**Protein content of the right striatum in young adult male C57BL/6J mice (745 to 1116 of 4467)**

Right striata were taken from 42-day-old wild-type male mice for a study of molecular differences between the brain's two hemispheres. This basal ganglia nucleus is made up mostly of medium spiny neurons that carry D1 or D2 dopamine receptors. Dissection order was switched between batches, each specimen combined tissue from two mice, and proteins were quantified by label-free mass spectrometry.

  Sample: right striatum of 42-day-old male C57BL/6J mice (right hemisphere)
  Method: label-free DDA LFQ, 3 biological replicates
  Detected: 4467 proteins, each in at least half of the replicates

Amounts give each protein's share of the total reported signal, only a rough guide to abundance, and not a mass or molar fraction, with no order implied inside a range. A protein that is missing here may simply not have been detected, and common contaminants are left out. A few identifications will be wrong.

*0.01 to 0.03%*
  Abi1 (Abl interactor 1) [Q8CBW3]
  Abi2 (Abl interactor 2) [P62484]
  Ablim2 (Actin-binding LIM protein 2) [Q8BL65]
  Abr (Active breakpoint cluster region-related protein) [Q5SSL4]
  Acaa2 (3-ketoacyl-CoA thiolase, mitochondrial) [Q8BWT1]
  Acad9 (Complex I assembly factor ACAD9, mitochondrial) [Q8JZN5]
  Aco1 (Cytoplasmic aconitate hydratase) [P28271]
  Add3 (Gamma-adducin) [Q9QYB5]
  Adgrl1 (Adhesion G protein-coupled receptor L1) [Q80TR1]
  Afg3l2 (Mitochondrial inner membrane m-AAA protease component AFG3L2) [Q8JZQ2]
  Agap2 (Arf-GAP with GTPase, ANK repeat and PH domain-containing protein 2) [Q3UHD9]
  Ahcy (Adenosylhomocysteinase) [P50247]
  Ahsa1 (Activator of 90 kDa heat shock protein ATPase homolog 1) [Q8BK64]
  Aifm1 (Apoptosis-inducing factor 1, mitochondrial) [Q9Z0X1]
  Ankrd63 (Ankyrin repeat domain-containing protein 63) [A2ARS0]
  Anp32a (Acidic leucine-rich nuclear phosphoprotein 32 family member A) [O35381]
  Anxa7 (Annexin A7) [Q07076]
  Apoa1 (Apolipoprotein A-I) [Q00623]
  Apoo (MICOS complex subunit Mic26) [Q9DCZ4]
  App (Amyloid-beta precursor protein) [P12023]
  Appl1 (DCC-interacting protein 13-alpha) [Q8K3H0]
  Armc1 (Armadillo repeat-containing protein 1) [Q9D7A8]
  Arpc4 (Actin-related protein 2/3 complex subunit 4) [P59999]
  Arpc5 (Actin-related protein 2/3 complex subunit 5) [Q9CPW4]
  Arpp19 (cAMP-regulated phosphoprotein 19) [P56212]
  Atic (Bifunctional purine biosynthesis protein ATIC) [Q9CWJ9]
  Atp1b3 (Sodium/potassium-transporting ATPase subunit beta-3) [P97370]
  Atp2b3 (Calcium-transporting ATPase) [A2ALL9]
  Atp5mj (ATP synthase F(0) complex subunit j, mitochondrial) [P56379]
  Atp5mk (ATP synthase F(0) complex subunit k, mitochondrial) [Q78IK2]
  Atp6v1f (V-type proton ATPase subunit F) [Q9D1K2]
  Atp8a1 (Phospholipid-transporting ATPase IA) [P70704]
  Bcr (Breakpoint cluster region protein) [Q6PAJ1]
  Bphl (Serine hydrolase BPHL) [Q8R164]
  Bpnt1 (3(2),5-bisphosphate nucleotidase 1) [A0A1B0GRV0]
  Bsg (Basigin) [P18572]
  C2cd2l (Phospholipid transfer protein C2CD2L) [Q80X80]
  Cacybp (Calcyclin-binding protein) [Q9CXW3]
  Camk2d (Calcium/calmodulin-dependent protein kinase type II subunit delta) [E9Q1T1]
  Camkk2 (Calcium/calmodulin-dependent protein kinase kinase 2) [Q8C078]
  Capn2 (Calpain-2 catalytic subunit) [O08529]
  Carhsp1 (Calcium-regulated heat stable protein 1) [Q9CR86]
  Cd47 (Leukocyte surface antigen CD47) [Q61735]
  Cdc37 (Hsp90 co-chaperone Cdc37) [Q61081]
  Cdc42bpb (Serine/threonine-protein kinase MRCK beta) [Q7TT50]
  Cdh13 (Cadherin-13) [Q9WTR5]
  Cdh2 (Cadherin-2) [P15116]
  Cdk5 (Cyclin-dependent kinase 5) [P49615]
  Cfl2 (Cofilin-2) [P45591]
  Chchd3 (MICOS complex subunit Mic19) [Q9CRB9]
  Chordc1 (Cysteine and histidine-rich domain-containing protein 1) [Q9D1P4]
  Ckap5 (Cytoskeleton-associated protein 5) [A2AGT5]
  Clic4 (Chloride intracellular channel protein 4) [Q9QYB1]
  Clip2 (CAP-Gly domain-containing linker protein 2) [Q9Z0H8]
  Clu (Clusterin) [Q06890]
  Cntnap2 (Contactin-associated protein-like 2) [Q9CPW0]
  Cops2 (COP9 signalosome complex subunit 2) [P61202]
  Cops3 (COP9 signalosome complex subunit 3) [O88543]
  Cops8 (COP9 signalosome complex subunit 8) [Q8VBV7]
  Coro1b (Coronin-1B) [Q9WUM3]
  Coro2b (Coronin-2B) [Q8BH44]
  Cotl1 (Coactosin-like protein) [Q9CQI6]
  Cox7c (Cytochrome c oxidase subunit 7C, mitochondrial) [P17665]
  Cpe (Carboxypeptidase E) [Q00493]
  Cpne6 (Copine-6) [Q9Z140]
  Crk (Adapter molecule crk) [Q64010]
  Cse1l (Exportin-2) [Q9ERK4]
  Cyld (Ubiquitin carboxyl-terminal hydrolase CYLD) [Q80TQ2]
  Cyria (CYFIP-related Rac1 interactor A) [Q8BHZ0]
  Dab2ip (Disabled homolog 2-interacting protein) [Q3UHC7]
  Ddb1 (DNA damage-binding protein 1) [Q3U1J4]
  Ddc (Aromatic-L-amino-acid decarboxylase) [O88533]
  Ddt (D-dopachrome decarboxylase) [O35215]
  Ddx39b/Ddx39a (Spliceosome RNA helicase Ddx39b) [Q9Z1N5]
  Ddx3x/D1Pas1 (ATP-dependent RNA helicase DDX3X) [Q62167]
  Dgki (Diacylglycerol kinase iota) [D3YWQ0]
  Dnm2 (Dynamin-2) [Q3TCR7]
  Dpp10 (Inactive dipeptidyl peptidase 10) [Q6NXK7]
  Dpp3 (Dipeptidyl peptidase 3) [Q99KK7]
  Dst (Dystonin) [Q91ZU6]
  Dusp3 (Dual specificity protein phosphatase 3) [Q9D7X3]
  Dync1i1 (Cytoplasmic dynein 1 intermediate chain 1) [O88485]
  Dync1i2 (Cytoplasmic dynein 1 intermediate chain 2) [O88487]
  Dync1li2 (Cytoplasmic dynein 1 light intermediate chain 2) [Q6PDL0]
  Echs1 (Enoyl-CoA hydratase, mitochondrial) [Q8BH95]
  Eef1d (Elongation factor 1-delta) [P57776]
  Eif1 (Eukaryotic translation initiation factor 1) [P48024]
  Eif3a (Eukaryotic translation initiation factor 3 subunit A) [P23116]
  Eif4a2 (Eukaryotic initiation factor 4A-II) [P10630]
  Eif4b (Eukaryotic translation initiation factor 4B) [Q8BGD9]
  Elavl1 (ELAV-like protein 1) [P70372]
  Ensa (Alpha-endosulfine) [P60840]
  Epha4 (Ephrin type-A receptor 4) [Q03137]
  Ephx2 (Bifunctional epoxide hydrolase 2) [P34914]
  Epn1 (Epsin-1) [Q80VP1]
  Eps15l1 (Epidermal growth factor receptor substrate 15-like 1) [Q60902]
  Ermn (Ermin) [Q5EBJ4]
  Etfb (Electron transfer flavoprotein subunit beta) [Q9DCW4]
  Etfdh (Electron transfer flavoprotein-ubiquinone oxidoreductase, mitochondrial) [Q921G7]
  Exog (Nuclease EXOG, mitochondrial) [Q8C163]
  Fabp3 (Fatty acid-binding protein, heart) [P11404]
  Fahd2a (Oxaloacetate tautomerase Fahd2a, mitochondrial) [Q3TC72]
  Fam162a (Protein FAM162A) [Q9D6U8]
  Fbxl16 (F-box/LRR-repeat protein 16) [A2RT62]
  Fech (Ferrochelatase, mitochondrial) [P22315]
  Fkbp2 (Peptidyl-prolyl cis-trans isomerase FKBP2) [P45878]
  Flot2 (Flotillin-2) [Q60634]
  Fus (RNA-binding protein FUS) [P56959]
  G3bp2 (Ras GTPase-activating protein-binding protein 2) [P97379]
  G6pdx (Glucose-6-phosphate 1-dehydrogenase X) [Q00612]
  Gaa (Lysosomal alpha-glucosidase) [P70699]
  Gad1 (Glutamate decarboxylase 1) [P48318]
  Gcn1 (Stalled ribosome sensor GCN1) [E9PVA8]
  Gdap1l1 (Ganglioside-induced differentiation-associated protein 1-like 1) [Q8VE33]
  Gltp (Glycolipid transfer protein) [Q9JL62]
  Gnai2 (Guanine nucleotide-binding protein G(i) subunit alpha-2) [P08752]
  Gnb5 (Guanine nucleotide-binding protein subunit beta-5) [P62881]
  Gng12 (Guanine nucleotide-binding protein G(I)/G(S)/G(O) subunit gamma-12) [Q9DAS9]
  Gnl1 (Guanine nucleotide-binding protein-like 1) [P36916]
  Gpd1l (Glycerol-3-phosphate dehydrogenase 1-like protein) [Q3ULJ0]
  Grhpr (Glyoxylate reductase/hydroxypyruvate reductase) [Q91Z53]
  Grin2b (Glutamate receptor ionotropic, NMDA 2B) [Q01097]
  Gripap1 (GRIP1-associated protein 1) [Q8VD04]
  Grm2 (Metabotropic glutamate receptor 2) [Q14BI2]
  Grm5 (Metabotropic glutamate receptor 5) [Q3UVX5]
  Gucy1b1 (Guanylate cyclase soluble subunit beta-1) [O54865]
  Hadh (Hydroxyacyl-coenzyme A dehydrogenase, mitochondrial) [Q61425]
  Hadhb (Trifunctional enzyme subunit beta, mitochondrial) [Q99JY0]
  Hagh (Hydroxyacylglutathione hydrolase, mitochondrial) [Q99KB8]
  Hapln1 (Hyaluronan and proteoglycan link protein 1) [Q9QUP5]
  Hdgfl3 (Hepatoma-derived growth factor-related protein 3) [Q9JMG7]
  Hebp1 (Heme-binding protein 1) [Q9R257]
  Hepacam (Hepatic and glial cell adhesion molecule) [Q640R3]
  Hibadh (3-hydroxyisobutyrate dehydrogenase, mitochondrial) [Q99L13]
  Hmox2 (Heme oxygenase 2) [O70252]
  Hnrnpa0 (Heterogeneous nuclear ribonucleoprotein A0) [Q9CX86]
  Hnrnpab (Heterogeneous nuclear ribonucleoprotein A/B) [Q99020]
  Hnrnpc (Heterogeneous nuclear ribonucleoproteins C1/C2) [Q9Z204]
  Hnrnpdl (Heterogeneous nuclear ribonucleoprotein D-like) [D3YTQ3]
  Hnrnpr (Heterogeneous nuclear ribonucleoprotein R) [Q8VHM5]
  Hnrnpul2 (Heterogeneous nuclear ribonucleoprotein U-like protein 2) [Q00PI9]
  Hp1bp3 (Heterochromatin protein 1-binding protein 3) [Q3TEA8]
  Hsd17b10 (3-hydroxyacyl-CoA dehydrogenase type-2) [O08756]
  Htt (Huntingtin) [P42859]
  Huwe1 (E3 ubiquitin-protein ligase HUWE1) [Q7TMY8]
  Idh2 (Isocitrate dehydrogenase [NADP], mitochondrial) [P54071]
  Impa1 (Inositol monophosphatase 1) [O55023]
  Isyna1 (Inositol-3-phosphate synthase 1) [Q9JHU9]
  Itpka (Inositol-trisphosphate 3-kinase A) [Q8R071]
  Ivd (Isovaleryl-CoA dehydrogenase, mitochondrial) [Q9JHI5]
  Kars1 (Lysine--tRNA ligase) [Q99MN1]
  Kcnab2 (Voltage-gated potassium channel subunit beta-2) [P62482]
  Khsrp (Far upstream element-binding protein 2) [Q3U0V1]
  Kiaa0513 (Uncharacterized protein KIAA0513) [Q8R0A7]
  Kiaa1671 (Uncharacterized protein KIAA1671) [Q8BRV5]
  Kif1a (Kinesin-like protein KIF1A) [Q6TA13]
  Kif2a (Kinesin-like protein KIF2A) [P28740]
  Kif5b (Kinesin-1 heavy chain) [Q61768]
  Klc1 (Kinesin light chain 1) [Q5UE59]
  Lancl1 (Glutathione S-transferase LANCL1) [O89112]
  Lancl2 (LanC-like protein 2) [Q9JJK2]
  Lgi1 (Leucine-rich glioma-inactivated protein 1) [Q9JIA1]
  Lin7a (Protein lin-7 homolog A) [Q8JZS0]
  Lypla2 (Acyl-protein thioesterase 2) [Q9WTL7]
  Macroh2a1 (Core histone macro-H2A.1) [Q9QZQ8]
  Map2k4 (Dual specificity mitogen-activated protein kinase kinase 4) [P47809]
  Mapk3 (Mitogen-activated protein kinase 3) [Q63844]
  Mapre1 (Microtubule-associated protein RP/EB family member 1) [Q61166]
  Mapre2 (Microtubule-associated protein RP/EB family member 2) [Q8R001]
  Mast1 (Microtubule-associated serine/threonine-protein kinase 1) [Q9R1L5]
  Mcu (Calcium uniporter protein, mitochondrial) [Q3UMR5]
  Me1 (NADP-dependent malic enzyme) [P06801]
  Mecp2 (Methyl-CpG-binding protein 2) [Q9Z2D6]
  Mecr (Enoyl-[acyl-carrier-protein] reductase, mitochondrial) [Q9DCS3]
  Mff (Mitochondrial fission factor) [Q6PCP5]
  Mgll (Monoglyceride lipase) [O35678]
  Mink1 (Misshapen-like kinase 1) [Q9JM52]
  mKIAA0930 (Uncharacterized protein KIAA0930 homolog) [Q3UE31]
  Mmut (Methylmalonyl-CoA mutase, mitochondrial) [P16332]
  Mpc1 (Mitochondrial pyruvate carrier 1) [P63030]
  Mpp2 (MAGUK p55 subfamily member 2) [Q9WV34]
  Mt3 (Metallothionein-3) [P28184]
  Mtarc2 (Mitochondrial amidoxime reducing component 2) [Q922Q1]
  Mtatp8 (ATP synthase F(0) complex subunit 8) [P03930]
  Mthfd1 (C-1-tetrahydrofolate synthase, cytoplasmic) [Q922D8]
  Mthfd1l (Monofunctional C1-tetrahydrofolate synthase, mitochondrial) [Q3V3R1]
  Mtnd5 (NADH-ubiquinone oxidoreductase chain 5) [P03921]
  Mtor (Serine/threonine-protein kinase mTOR) [Q9JLN9]
  Mtx2 (Metaxin-2) [O88441]
  Myef2 (Myelin expression factor 2) [Q8C854]
  Myl12b (Myosin regulatory light chain 12B) [Q3THE2]
  Nap1l4 (Nucleosome assembly protein 1-like 4) [Q78ZA7]
  Naxe (NAD(P)H-hydrate epimerase) [Q8K4Z3]
  Ncam2 (Neural cell adhesion molecule 2) [O35136]
  Ndufa2 (NADH dehydrogenase [ubiquinone] 1 alpha subcomplex subunit 2) [Q9CQ75]
  Ndufa3 (NADH dehydrogenase [ubiquinone] 1 alpha subcomplex subunit 3) [Q9CQ91]
  Ndufa6 (NADH dehydrogenase [ubiquinone] 1 alpha subcomplex subunit 6) [Q9CQZ5]
  Ndufa7 (NADH dehydrogenase [ubiquinone] 1 alpha subcomplex subunit 7) [Q9Z1P6]
  Ndufab1 (Acyl carrier protein, mitochondrial) [Q9CR21]
  Ndufb1 (NADH dehydrogenase [ubiquinone] 1 beta subcomplex subunit 1) [P0DN34]
  Ndufc2 (NADH dehydrogenase [ubiquinone] 1 subunit C2) [Q9CQ54]
  Ndufs7 (NADH dehydrogenase [ubiquinone] iron-sulfur protein 7, mitochondrial) [Q9DC70]
  Ndufs8 (NADH dehydrogenase [ubiquinone] iron-sulfur protein 8, mitochondrial) [Q8K3J1]
  Nebl (LIM zinc-binding domain-containing Nebulette) [Q9DC07]
  Nedd8 (Ubiquitin-like protein NEDD8) [P29595]
  Nfs1 (Cysteine desulfurase) [Q9Z1J3]
  Nherf1 (Na(+)/H(+) exchange regulatory cofactor NHE-RF1) [P70441]
  Nlgn3 (Neuroligin-3) [Q8BYM5]
  Nono (Non-POU domain-containing octamer-binding protein) [Q99K48]
  Nrxn1 (Neurexin-1) [Q9CS84]
  Nrxn3 (Neurexin-3) [Q6P9K9]
  Nudc (Nuclear migration protein nudC) [O35685]
  Nutf2 (Nuclear transport factor 2) [P61971]
  Oat (Ornithine aminotransferase, mitochondrial) [P29758]
  Ociad1 (OCIA domain-containing protein 1) [Q9CRD0]
  Oga (Protein O-GlcNAcase) [Q9EQQ9]
  Osbpl8 (Oxysterol-binding protein-related protein 8) [B9EJ86]
  Pafah1b1 (Platelet-activating factor acetylhydrolase IB subunit beta) [P63005]
  Pals2 (Protein PALS2) [Q9JLB0]
  Pcca (Propionyl-CoA carboxylase alpha chain, mitochondrial) [Q91ZA3]
  Pccb (Propionyl-CoA carboxylase beta chain, mitochondrial) [Q99MN9]
  Pcp4l1 (Purkinje cell protein 4-like protein 1) [Q6W8Q3]
  Pcsk1n (ProSAAS) [Q9QXV0]
  Pcyt2 (Ethanolamine-phosphate cytidylyltransferase) [Q922E4]
  Pdcd6 (Programmed cell death protein 6) [P12815]
  Pdcd6ip (Programmed cell death 6-interacting protein) [Q9WU78]
  Pdhx (Pyruvate dehydrogenase protein X component, mitochondrial) [Q8BKZ9]
  Pdia4 (Protein disulfide-isomerase A4) [P08003]
  Pdia6 (Protein disulfide-isomerase A6) [Q922R8]
  Pgd (6-phosphogluconate dehydrogenase, decarboxylating) [Q9DCD0]
  Pgm2l1 (Glucose 1,6-bisphosphate synthase) [Q8CAA7]
  Pgp (Glycerol-3-phosphate phosphatase) [Q8CHP8]
  Phyhipl (Phytanoyl-CoA hydroxylase-interacting protein-like) [Q8BGT8]
  Pi4ka (Phosphatidylinositol 4-kinase alpha) [E9Q3L2]
  Picalm (Phosphatidylinositol-binding clathrin assembly protein) [Q7M6Y3]
  Pin1 (Peptidyl-prolyl cis-trans isomerase NIMA-interacting 1) [Q9QUR7]
  Pip4k2b (Phosphatidylinositol 5-phosphate 4-kinase type-2 beta) [Q80XI4]
  Plcl2 (Inactive phospholipase C-like protein 2) [Q8K394]
  Pls3 (Plastin-3) [Q99K51]
  Plxna4 (Plexin-A4) [Q80UG2]
  Ppm1a (Protein phosphatase 1A) [P49443]
  Ppm1h (Protein phosphatase 1H) [Q3UYC0]
  Ppme1 (Protein phosphatase methylesterase 1) [Q8BVQ5]
  Ppp1cc (Serine/threonine-protein phosphatase PP1-gamma catalytic subunit) [P63087]
  Ppp1r1a (Protein phosphatase 1 regulatory subunit 1A) [Q9ERT9]
  Ppp1r2 (Protein phosphatase inhibitor 2) [Q9DCL8]
  Ppp2r5e (Serine/threonine-protein phosphatase 2A 56 kDa regulatory subunit epsilon isoform) [Q61151]
  Ppp5c (Serine/threonine-protein phosphatase 5) [Q60676]
  Prep (Prolyl endopeptidase) [Q9QUR6]
  Prkacb (cAMP-dependent protein kinase catalytic subunit beta) [P68181]
  Prkar2a (cAMP-dependent protein kinase type II-alpha regulatory subunit) [P12367]
  Prosc (Pyridoxal phosphate homeostasis protein) [Q3UYN1]
  Prps1 (Ribose-phosphate pyrophosphokinase 1) [Q9D7G0]
  Psma2 (Proteasome subunit alpha type-2) [P49722]
  Psma5 (Proteasome subunit alpha type-5) [Q9Z2U1]
  Psma6 (Proteasome subunit alpha type-6) [Q9QUM9]
  Psmb1 (Proteasome subunit beta type-1) [O09061]
  Psmb4 (Proteasome subunit beta type-4) [P99026]
  Psmb6 (Proteasome subunit beta type-6) [Q60692]
  Psmb7 (Proteasome subunit beta type-7) [P70195]
  Psmc1 (26S proteasome regulatory subunit 4) [P62192]
  Psmc3 (26S proteasome regulatory subunit 6A) [O88685]
  Psmc6 (26S proteasome regulatory subunit 10B) [P62334]
  Psmd1 (26S proteasome non-ATPase regulatory subunit 1) [Q3TXS7]
  Psmd11 (26S proteasome non-ATPase regulatory subunit 11) [Q8BG32]
  Psmd13 (26S proteasome non-ATPase regulatory subunit 13) [Q9WVJ2]
  Psmd7 (26S proteasome non-ATPase regulatory subunit 7) [P26516]
  Ptbp2 (Polypyrimidine tract-binding protein 2) [Q91Z31]
  Ptk2b (Protein-tyrosine kinase 2-beta) [Q9QVP9]
  Ptma (Prothymosin alpha) [P26350]
  Ptpn11 (Tyrosine-protein phosphatase non-receptor type 11) [P35235]
  Ptprs (Receptor-type tyrosine-protein phosphatase S) [B0V2N1]
  Rab1b (Ras-related protein Rab-1B) [Q9D1G1]
  Rab5b (Ras-related protein Rab-5B) [P61021]
  Rack1 (Small ribosomal subunit protein RACK1) [P68040]
  Rala (Ras-related protein Ral-A) [P63321]
  Ranbp1 (Ran-specific GTPase-activating protein) [P34022]
  Rapgef2 (Rap guanine nucleotide exchange factor 2) [Q8CHG7]
  Rasgrp2 (RAS guanyl-releasing protein 2) [Q9QUG9]
  Rbbp4 (Histone-binding protein RBBP4) [Q60972]
  Rbmxl1 (RNA binding motif protein, X-linked-like-1) [Q91VM5]
  Reep5 (Receptor expression-enhancing protein 5) [Q60870]
  Rhob (Rho-related GTP-binding protein RhoB) [P62746]
  Rims1 (Regulating synaptic membrane exocytosis protein 1) [Q99NE5]
  Rnh1 (Ribonuclease inhibitor) [Q91VI7]
  Rnpep (Aminopeptidase B) [Q8VCT3]
  Rpl12 (Large ribosomal subunit protein uL11) [P35979]
  Rpl3 (Large ribosomal subunit protein uL3) [P27659]
  Rpl4 (Large ribosomal subunit protein uL4) [Q9D8E6]
  Rpl5 (Large ribosomal subunit protein uL18) [P47962]
  Rpl7 (Large ribosomal subunit protein uL30) [P14148]
  Rplp0 (Large ribosomal subunit protein uL10) [P14869]
  Rplp1 (Large ribosomal subunit protein P1) [P47955]
  Rpn1 (Dolichyl-diphosphooligosaccharide--protein glycosyltransferase subunit 1) [Q91YQ5]
  Rpn2 (Dolichyl-diphosphooligosaccharide--protein glycosyltransferase subunit 2) [Q9DBG6]
  Rps14 (Small ribosomal subunit protein uS11) [P62264]
  Rps15 (Small ribosomal subunit protein uS19) [P62843]
  Rps17 (Small ribosomal subunit protein eS17) [P63276]
  Rps19 (Small ribosomal subunit protein eS19) [Q9CZX8]
  Rps3a (Small ribosomal subunit protein eS1) [P97351]
  Rps4x (Small ribosomal subunit protein eS4) [P62702]
  Rps5 (Small ribosomal subunit protein uS7) [P97461]
  Rps7 (Small ribosomal subunit protein eS7) [P62082]
  Rtcb (RNA-splicing ligase RtcB homolog) [Q99LF4]
  Ryr2 (Ryanodine receptor 2) [E9Q401]
  Samm50 (Sorting and assembly machinery component 50 homolog) [Q8BGH2]
  Sar1a (Small COPII coat GTPase SAR1A) [P36536]
  Sbf1 (Myotubularin-related protein 5) [Q6ZPE2]
  Scamp5 (Secretory carrier-associated membrane protein 5) [Q9JKD3]
  Sccpdh (Saccharopine dehydrogenase-like oxidoreductase) [Q8R127]
  Scn2a (Sodium channel protein type 2 subunit alpha) [B1AWN6]
  Scrn3 (Secernin-3) [Q3TMH2]
  Sec31a (Protein transport protein Sec31A) [Q3UPL0]
  Septin2 (Septin-2) [P42208]
  Septin4 (Septin-4) [P28661]
  Septin9 (Septin-9) [Q80UG5]
  Serbp1 (SERPINE1 mRNA-binding protein 1) [Q9CY58]
  Setd7 (Histone-lysine N-methyltransferase SETD7) [Q8VHL1]
  Sfxn5 (Sideroflexin-5) [Q925N0]
  Sipa1l1 (Signal-induced proliferation-associated 1-like protein 1) [Q8C0T5]
  Slc25a1 (Tricarboxylate transport protein, mitochondrial) [Q8JZU2]
  Slc2a3 (Solute carrier family 2, facilitated glucose transporter member 3) [P32037]
  Slc6a1 (Sodium- and chloride-dependent GABA transporter 1) [P31648]
  Slc6a3 (Sodium-dependent dopamine transporter) [Q61327]
  Slk (STE20-like serine/threonine-protein kinase) [O54988]
  Snap47 (Synaptosomal-associated protein 47) [Q8R570]
  Snd1 (Staphylococcal nuclease domain-containing protein 1) [Q78PY7]
  Sptbn4 (Spectrin beta chain) [E9PX29]
  Srgap3 (SLIT-ROBO Rho GTPase-activating protein 3) [Q812A2]
  Srsf1 (Serine/arginine-rich splicing factor 1) [Q6PDM2]
  St13 (Hsc70-interacting protein) [Q99L47]
  Strap (Serine-threonine kinase receptor-associated protein) [Q9Z1Z2]
  Strn4 (Striatin-4) [P58404]
  Sugt1 (Protein SGT1 homolog) [Q9CX34]
  Syncrip (Heterogeneous nuclear ribonucleoprotein Q) [Q7TMK9]
  Synm (Synemin) [Q70IV5]
  Tardbp (TAR DNA-binding protein 43) [Q921F2]
  Thop1 (Thimet oligopeptidase) [Q8C1A5]
  Timm9 (Mitochondrial import inner membrane translocase subunit Tim9) [Q9WV98]
  Tln1 (Talin-1) [P26039]
  Tmsb10 (Thymosin beta-10) [Q6ZWY8]
  Tnpo2 (Transportin-2) [Q99LG2]
  Tpm1 (Tropomyosin alpha-1 chain) [P58771]
  Trim2 (Tripartite motif-containing protein 2) [Q9ESN6]
  Trim28 (Transcription intermediary factor 1-beta) [Q62318]
  Trio (Triple functional domain protein) [Q0KL02]
  Txnl1 (Thioredoxin-like protein 1) [Q8CDN6]
  Txnrd1 (Thioredoxin reductase 1, cytoplasmic) [Q9JMH6]
  U2af2 (Splicing factor U2AF 65 kDa subunit) [P26369]
  Ube2i (SUMO-conjugating enzyme UBC9) [P63280]
  Ube2o ((E3-independent) E2 ubiquitin-conjugating enzyme UBE2O) [Q6ZPJ3]
  Ube2v1 (Ubiquitin-conjugating enzyme E2 variant 1) [Q9CZY3]
  Ubqln1 (Ubiquilin-1) [Q8R317]
  Ubqln2 (Ubiquilin-2) [Q9QZM0]
  Ubr4 (E3 ubiquitin-protein ligase UBR4) [A2AN08]
  Ubxn6 (UBX domain-containing protein 6) [Q99PL6]
  Uchl3/Uchl4 (Ubiquitin carboxyl-terminal hydrolase isozyme L3) [Q9JKB1]
  Uggt1 (UDP-glucose:glycoprotein glucosyltransferase 1) [Q6P5E4]
  Ugp2 (UTP--glucose-1-phosphate uridylyltransferase) [Q91ZJ5]
  Unc13a (Protein unc-13 homolog A) [Q4KUS2]
  Uso1 (General vesicular transport factor p115) [Q9Z1Z0]
  Usp14 (Ubiquitin carboxyl-terminal hydrolase 14) [Q9JMA1]
  Usp7 (Ubiquitin carboxyl-terminal hydrolase 7) [Q6A4J8]
  Vapb (Vesicle-associated membrane protein-associated protein B) [Q9QY76]
  Vcan (Versican core protein) [Q62059]
  Vcl (Vinculin) [Q64727]
  Vgf (Neurosecretory protein VGF) [Q0VGU4]
  Wars1 (Tryptophan--tRNA ligase, cytoplasmic) [P32921]
  Wdr37 (WD repeat-containing protein 37) [Q8CBE3]
  Wdr47 (WD repeat-containing protein 47) [Q8CGF6]
  Xpnpep1 (Xaa-Pro aminopeptidase 1) [Q6P1B1]
  Xpo1 (Exportin-1) [Q6P5F9]